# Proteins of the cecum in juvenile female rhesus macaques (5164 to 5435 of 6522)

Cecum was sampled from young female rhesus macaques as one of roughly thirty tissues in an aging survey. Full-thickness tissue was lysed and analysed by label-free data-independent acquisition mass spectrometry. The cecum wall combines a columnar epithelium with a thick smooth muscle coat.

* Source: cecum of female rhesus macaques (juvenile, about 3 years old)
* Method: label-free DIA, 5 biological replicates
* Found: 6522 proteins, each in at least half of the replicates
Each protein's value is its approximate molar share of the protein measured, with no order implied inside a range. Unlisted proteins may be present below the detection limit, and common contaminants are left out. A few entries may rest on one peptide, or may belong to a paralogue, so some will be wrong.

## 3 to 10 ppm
* A0A1D5Q1K9 – Uncharacterized protein
* A0A1D5Q4C8
* A0A1D5Q5U3
* A0A1D5Q650
* A0A1D5Q736
* A0A1D5Q742
* A0A1D5Q7S9
* A0A1D5QCL9
* A0A1D5QGY9
* A0A1D5QK86
* A0A1D5QM80
* A0A1D5QNM6
* A0A1D5QPQ1
* A0A1D5QPT2
* A0A1D5QPW6
* A0A1D5QVJ3
* A0A1D5QWD2
* A0A1D5R054
* A0A1D5R1J4
* A0A1D5R3Q2
* A0A1D5R7L4
* A0A1D5R7V7
* A0A1D5RC33
* A0A1D5RC87 – TXLNGX
* A0A1D5RCN9
* A0A1D5RFI3
* A0A1D5RGK5
* A0A1D5RI42
* A0A1D5RJP1
* A0A1D5RKE3
* A0A1D5RKR8
* A0A1D5RL41
* ACAP1 – Arf-GAP with coiled-coil, ANK repeat and PH domain-containing protein [F7HLN4]
* ADGRA2 – Adhesion G protein-coupled receptor A2 [F7EEM4]
* ANAPC2 – Anaphase-promoting complex subunit 2 [F7G3J3]
* ARHGAP32 – Rho GTPase-activating protein 32 [F7GXZ4]
* ARIH1 – E3 ubiquitin-protein ligase ARIH1 [H9FAM0]
* ARMT1 – Sugar phosphate phosphatase [F7H620]
* ASAP2 – ArfGAP with SH3 domain, ankyrin repeat and PH domain 2 [A0A1D5Q7M9]
* ATL1 – Atlastin-1 [F6X4P5]
* ATP6AP1 – ATPase H+ transporting accessory protein 1 [I2CYP6]
* ATXN2 – Ataxin 2 [A0A1D5RA10]
* AUP1 – Lipid droplet-regulating VLDL assembly factor AUP1 [F6UNX6]
* BAD – BCL2 associated agonist of cell death [A0A1D5QBW1]
* BCAR1 – Breast cancer anti-estrogen resistance protein 1 [A0A1D5Q4I8]
* BICD2 – BICD cargo adaptor 2 [F6QN54]
* BPTF – Bromodomain PHD finger transcription factor [F6ZW43]
* BTAF1 – B-TFIID TATA-box binding protein associated factor 1 [A0A1D5Q9F4]
* BUD13 – BUD13 homolog [A0A1D5QJR3]
* C12H2orf88 – Small membrane A-kinase anchor protein [F7FC58]
* C1H1orf50 – Chromosome 1 C1orf50 homolog [F7GIR8]
* CD101 – Immunoglobulin superfamily member 2 [F7CPZ2]
* CDC123 – Translation initiation factor eIF2 assembly protein [F7H2R6]
* CDK4 – Cyclin-dependent kinase 4 [I0FIZ0]
* CLN6 – Calmodulin-like protein 4 [F7HCD0]
* CNNM3 – Metal transporter [F7HCJ3]
* COL5A3 – Collagen type V alpha 3 chain [A0A1D5QWA5]
* CORO2B – Coronin [A0A1D5QB73]
* CPEB4 – Cytoplasmic polyadenylation element binding protein 4 [A0A1D5R7M6]
* CXCL13 – C-X-C motif chemokine [Q8HYN9]
* CYP39A1 – Cytochrome P450 family 39 subfamily A member 1 [A0A1D5Q402]
* DCLK1 – Doublecortin like kinase 1 [F6YFH3]
* DCLK2 – Serine/threonine-protein kinase DCLK2 [F6WEH2]
* DDX50 – ATP-dependent RNA helicase DDX50 [A0A1D5QBU0]
* DGAT1 – O-acyltransferase [F6Q252]
* DHRS7B – Dehydrogenase/reductase SDR family member 7B [A0A1D5QKN8]
* DHTKD1 – 2-oxoadipate dehydrogenase complex component E1 [H9F6N8]
* DMXL1 – DmX-like protein 1 [F7ACD2]
* DNAJB2 – DnaJ heat shock protein family (Hsp40) member B2 [F7H087]
* DNAJC2 – DnaJ homolog subfamily C member 2 [G7MM22]
* DOCK7 – Dedicator of cytokinesis 7 [F6X070]
* EGK_00246 – UBA domain-containing protein [G7MH17]
* EGK_01094 – Probable ATP-dependent RNA helicase DDX20 [G7MIH8]
* EGK_01679 – Integrator complex subunit 7 [G7MEM2]
* EGK_03571 – Alpha-1 type II collagen [G7N6T3]
* EGK_03995 – Rabenosyn, RAB effector [G7N7T7]
* EGK_05560 – Small ribosomal subunit protein uS5m [G7NAM2]
* EGK_05563 – Prominin 2 [G7NAM5]
* EGK_05658 – LIM and senescent cell antigen-like-containing domain protein [F7HRP5]
* EGK_06647 – Phosphatidylinositol 3,4,5-trisphosphate 5-phosphatase 2 [G7NE91]
* EGK_07544 – Reversion-inducing cysteine-rich protein with Kazal motifs [G7NFB2]
* EGK_08235 – Transient receptor potential cation channel subfamily V member 2 [G7NJ02]
* EGK_09126 – T-cell antigen CD7 [G7NHH7]
* EGK_10566 – Protein FAM98C [G7NNI0]
* EGK_11415 – Phosphatidate cytidylyltransferase, mitochondrial [G7MKQ1]
* EGK_11450 – tRNA (guanine(6)-N(2))-methyltransferase THUMP3 [G7MKS8]
* EGK_12249 – NCBP2 antisense 2 (head to head) [F7FVX1]
* EGK_12750 – T-cell immunomodulatory protein [G7NP90]
* EGK_13136 – Transcription factor 25 [G7NQB0]
* EGK_14680 – Mediator of DNA damage checkpoint protein 1 [G7MRG1]
* EGK_15166 – Midasin [G7MPX6]
* EGK_16258 – Aspartylglucosaminidase [G7MSC8]
* EGK_17013 – Rho guanine nucleotide exchange factor 37 [G7MVL3]
* EGK_18134 – C-type lectin domain family 14 member A [G7MXM9]
* EGK_18277 – Nesprin-2 [G7MY99]
* EGK_19449 – Enoyl-CoA hydratase domain-containing protein 3, mitochondrial [G7N1K5]
* EGK_19777 – ATP-dependent RNA helicase SUPV3L1, mitochondrial [G7N2A5]
* ELMO2 – Engulfment and cell motility 2 [F6WWC5]
* ELMOD2 – ELMO domain containing 2 [F6VUN8]
* ENOSF1 – Mitochondrial enolase superfamily member 1 [F6ZR44]
* ENPP1 – Ectonucleotide pyrophosphatase/phosphodiesterase family member 1 [F7GPN9]
* EXOC6 – Exocyst complex component [A0A1D5Q137]
* EXPH5 – Exophilin 5 [F6R301]
* F6RXM4
* F6TU25
* F6UFR3
* F6UW16
* F6W6K7
* F6ZD52
* F6ZRG4
* F6ZWW4
* F7A2P7 – 40-kDa huntingtin-associated protein
* F7AGN0
* F7B1A3
* F7C878
* F7DDD4
* F7F3T0
* F7FP28
* F7FPV8 – Kringle domain-containing protein
* F7G7E9
* F7G9T2
* F7GHV7
* F7H813
* FAM83H – Family with sequence similarity 83 member H [F7BZ38]
* FASTKD2 – FAST kinase domains 2 [F7F3Y0]
* FBXL15 – F-box/LRR-repeat protein 15 [F6VV87]
* FNBP4 – Formin-binding protein 4 [H9FS05]
* FOXO3 – Forkhead box O3 [F6UMX8]
* G7MS36
* GFAP – Glial fibrillary acidic protein [A0A1D5QDR4]
* GOPC – Tyrosine-protein kinase receptor [F7FRT8]
* GPATCH11 – G patch domain-containing protein 11 [A0A1D5Q381]
* GPR89A – G protein-coupled receptor 89A [F7D013]
* GRK5 – G protein-coupled receptor kinase [F6Q976]
* GRK6 – G protein-coupled receptor kinase [F7FY59]
* HACE1 – E3 ubiquitin-protein ligase HACE1 [F7GTN4]
* HBS1L – HBS1-like protein [H9EV10]
* HCK – Tyrosine-protein kinase [F7H8A7]
* HID1 – HID1 domain containing [A0A1D5R2E3]
* HIP1 – Huntingtin-interacting protein 1 [A0A1D5QH84]
* HIRA – Protein HIRA [F6YJS8]
* HSPA1A – Heat shock 70 kDa protein 1A/1B [H9F6A4]
* IFI44 – Interferon-induced protein 44 [F7C5I9]
* IGSF8 – Immunoglobulin superfamily member 8 [F6V1H3]
* IMPDH1 – Inosine-5'-monophosphate dehydrogenase [A0A1D5Q0S0]
* ISCU – Iron-sulfur cluster assembly enzyme ISCU [A0A1D5RCM1]
* ISG20 – Interferon stimulated exonuclease 20 [F7D5S9]
* JAK1 – Tyrosine-protein kinase [F6YLX1]
* KANK1 – KN motif and ankyrin repeat domains 1 [F7BKU4]
* KIAA0930 – KIAA0930 [A0A1D5QAU6]
* KIAA1468 – RAB11-binding protein RELCH [H9ZBP4]
* KRT7 – Keratin, type II cytoskeletal 7 [F7BW95]
* LIG3 – DNA ligase [F6S760]
* LOC714514 – Complement C3 [A0A1D5QCC0]
* LOC722431 – Peptidase S1 domain-containing protein [A0A1D5QNA2]
* LPCAT1 – Lysophosphatidylcholine acyltransferase 1 [A0A1D5QA90]
* LSM14B – LSM family member 14B [F7CDK2]
* MAFG – Transcription factor MafG [F6TMU6]
* Mamu-E – MHC class I antigen [A7Y1P0]
* MBLAC2 – Acyl-coenzyme A thioesterase MBLAC2 [H9YVK9]
* MGRN1 – E3 ubiquitin-protein ligase [F7FXG6]
* MOSPD2 – Motile sperm domain-containing protein 2 [F7DQB0]
* MTRF1L – Peptide chain release factor 1-like, mitochondrial [F6QJX5]
* MX1 – Interferon-induced GTP-binding protein Mx1 [A1E2I4]
* MX2 – Interferon-induced GTP-binding protein Mx2 [A1E2I5]
* MYL10 – Myosin light chain 10 [A0A1D5QYG0]
* NACC1 – Nucleus accumbens associated 1 [H9EU72]
* NAGPA – N-acetylglucosamine-1-phosphodiester alpha-N-acetylglucosaminidase [F6RZ43]
* NCAPD2 – Condensin complex subunit 1 [F6ZY62]
* NDUFB6 – NADH dehydrogenase [ubiquinone] 1 beta subcomplex subunit 6 [A0A1D5QZD6]
* NHLRC3 – NHL repeat-containing protein 3 [F6UX60]
* NOXA1 – NADPH oxidase activator 1 [F7B8N9]
* NPNT – Nephronectin [A0A1D5Q1N7]
* NR2C2AP – Nuclear receptor 2C2-associated protein [F7G516]
* NRP2 – Neuropilin [F7G9L5]
* NTAN1 – N-terminal asparagine amidase [F7GVW9]
* OASL – 2'-5'-oligoadenylate synthetase like [A0A1D5QMJ6]
* PAAF1 – Proteasomal ATPase-associated factor 1 [A0A1D5R569]
* PARD3 – Partitioning defective 3 homolog [H9F0E4]
* PARN – Poly(A)-specific ribonuclease PARN [A0A1D5RIF1]
* PARP2 – Poly [ADP-ribose] polymerase [F7GE72]
* PDCL – Phosducin-like protein [F7F3M0]
* PHF2 – Lysine-specific demethylase PHF2 [F7HBF2]
* PHIP – PH-interacting protein [F7HIM2]
* PIP5K1C – Phosphatidylinositol-4-phosphate 5-kinase type 1 gamma [A0A1D5RHG7]
* PNLIP – Triacylglycerol lipase [F7HM08]
* PNPLA6 – lysophospholipase [A0A1D5Q354]
* POLR2K – DNA-directed RNA polymerases I, II, and III subunit RPABC4 [F7FMW4]
* POLR2M – DNA-directed RNA polymerase II subunit GRINL1A [F7GTM9]
* PPM1L – Protein phosphatase 1L [A0A1D5RBC9]
* PSAT1 – Phosphoserine aminotransferase [F7H2J8]
* PTPN12 – Tyrosine-protein phosphatase non-receptor type 12 [F7EGH9]
* PTPRF – Receptor-type tyrosine-protein phosphatase F [A0A1D5REK9]
* PTRHD1 – peptidyl-tRNA hydrolase [F7ACR1]
* PUM2 – Pumilio RNA binding family member 2 [F7EJA6]
* PXK – PX domain-containing protein kinase-like protein [A0A1D5RIC4]
* Q5I2P9 – Alpha-defensin 4
* RABGAP1L – Rab GTPase-activating protein 1-like [F7G1K3]
* RABGEF1 – Rab5 GDP/GTP exchange factor [H9FT35]
* RAD1 – Cell cycle checkpoint protein RAD1 [F7A5K9]
* RALGAPA1 – Ral GTPase activating protein catalytic subunit alpha 1 [F7G7T2]
* RALGAPA2 – Ral GTPase activating protein catalytic subunit alpha 2 [F7H1D7]
* RAPH1 – Ras association (RalGDS/AF-6) and pleckstrin homology domains 1 [A0A1D5RG51]
* RASA1 – Ras GTPase-activating protein 1 [A0A1D5QSU8]
* RASAL3 – RAS protein activator like-3 [H9ZCI6]
* RAVER2 – Ribonucleoprotein PTB-binding 1 [A0A1D5QPS9]
* RBM15B – Putative RNA-binding protein 15B [F6ZSK0]
* RBM27 – RNA-binding protein 27 [A0A1D5QID4]
* RCL1 – RNA 3'-terminal phosphate cyclase-like protein [F7HHJ5]
* RETREG3 – Reticulophagy regulator family member 3 [A0A1D5R964]
* RMND5A – RING-type E3 ubiquitin transferase [H9EQ69]
* RPAP3 – RNA polymerase II-associated protein 3 [F6QTD8]
* RPP30 – Ribonuclease P protein subunit p30 [F7EC73]
* RREB1 – Ras-responsive element-binding protein 1 [F7B7M4]
* RRP9 – U3 small nucleolar RNA-interacting protein 2 [F6PY48]
* RUSF1 – RUS family member 1 [F6REH0]
* SAMD4A – Protein Smaug homolog 1 [A0A1D5RBE2]
* SENP3 – SUMO specific peptidase 3 [F7HGI8]
* SENP8 – Sentrin-specific protease 8 [F6YIV2]
* SHARPIN – Sharpin [F6X2J2]
* SHKBP1 – SH3KBP1-binding protein 1 [A0A1D5Q4G9]
* SLC2A3 – Solute carrier family 2, facilitated glucose transporter member 3 [F7GQZ6]
* SLC38A10 – Solute carrier family 38 member 10 [F6VLD1]
* SLC4A1AP – Solute carrier family 4 member 1 adaptor protein [F6Y2B1]
* SMNDC1 – Survival of motor neuron-related-splicing factor 30 [F7CVM3]
* SNX8 – Sorting nexin-8 [A0A1D5QR07]
* SPART – Spartin [F6YG32]
* SRCAP – Snf2 related CREBBP activator protein [A0A1D5QIJ6]
* STAMBPL1 – Tumor necrosis factor receptor superfamily member 6 [A0A1D5R6H4]
* STARD5 – StAR related lipid transfer domain containing 5 [F7BSW5]
* STARD7 – StAR-related lipid transfer protein 7, mitochondrial [F7DID6]
* STX3 – Syntaxin-3 [A0A1D5Q2C9]
* STX6 – Syntaxin 6 [A0A1D5QLN2]
* STYXL1 – Serine/threonine/tyrosine interacting like 1 [A0A1D5QCI8]
* SUGP1 – SURP and G-patch domain-containing protein 1 [F6ZCV4]
* SUZ12 – SUZ12 polycomb repressive complex 2 subunit [F6PUM4]
* SWAP70 – Switch-associated protein 70 [F7HJZ8]
* TASOR – Transcription activation suppressor [F7H086]
* TBC1D2B – TBC1 domain family member 2B [A0A1D5QUC9]
* TBCE – Tubulin-specific chaperone E [F6VBW2]
* TIMMDC1 – Complex I assembly factor TIMMDC1, mitochondrial [F7GYD5]
* TMBIM6 – Bax inhibitor 1 [F7GWD0]
* TMEM165 – GDT1 family protein [F6TZV2]
* TMEM223 – Transmembrane protein 223 [F7DRM7]
* TMEM45B – Transmembrane protein 45B [F6UKU2]
* TOE1 – Target of EGR1 protein 1 [A0A1D5Q3V7]
* TOP2A – DNA topoisomerase 2 [F7EVJ4]
* TOR1AIP2 – Torsin A interacting protein 2 [F7CN23]
* TRABD – TraB domain containing [F7C8C7]
* TRAFD1 – TRAF-type zinc finger domain-containing protein 1 [F7BQF4]
* TREX1 – exodeoxyribonuclease III [A0A1D5QH68]
* TRIM16 – RING-type E3 ubiquitin transferase [F6W2X3]
* TRRAP – Transformation/transcription domain associated protein [A0A1D5QYK9]
* TTC27 – Tetratricopeptide repeat protein 27 [F7HF56]
* TUBGCP2 – Gamma-tubulin complex component [F6VFC0]
* UBE3B – Ubiquitin-protein ligase E3B [F7CV49]
* UFSP2 – Ufm1-specific protease 2 [A0A1D5R3L3]
* UNC13D – Protein unc-13 homolog D [F7H074]
* USE1 – Vesicle transport protein USE1 [F6PM29]
* USP40 – Ubiquitin carboxyl-terminal hydrolase 40 [F6VY50]
* VARS2 – Valine--tRNA ligase, mitochondrial [F7BX36]
* VAV2 – Guanine nucleotide exchange factor VAV2 [A0A1D5Q9M3]
* VPS13A – Vacuolar protein sorting 13 homolog A [F7AQS2]
* WDHD1 – WD repeat and HMG-box DNA-binding protein 1 [F6YVJ8]
* WIPF2 – WAS/WASL-interacting protein family member 2 [G7NI88]
* XPC – p125 [A0A1D5Q7B2]
* ZC3H7B – Zinc finger CCCH-type containing 7B [F7C3P6]
* ZEB2 – Zinc finger E-box-binding homeobox 2 [A0A1D5RJU9]
* ZMIZ1 – Zinc finger MIZ-type containing 1 [F7F603]
* ZMYND8 – Zinc finger MYND-type containing 8 [F7FR34]
* ZNRF2 – E3 ubiquitin-protein ligase ZNRF2 [F7E8G6]
* ZW10 – Centromere/kinetochore protein zw10 homolog [F7GVG6]